## Cavia porcellus NMT1 (Glycylpeptide N-tetradecanoyltransferase)

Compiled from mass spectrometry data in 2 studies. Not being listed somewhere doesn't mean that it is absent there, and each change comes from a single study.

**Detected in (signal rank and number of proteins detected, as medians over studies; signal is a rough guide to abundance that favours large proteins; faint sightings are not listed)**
* retina — no. 1400 of 6600 (1 study)
* sclera — no. 2500 of 6100 (1 study)
* choroid — no. 2700 of 6700 (1 study)

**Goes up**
* aortic constriction plus isoproterenol heart failure vs sham control, in left ventricle free wall of guinea pig hearts: 1.4-fold (n=4)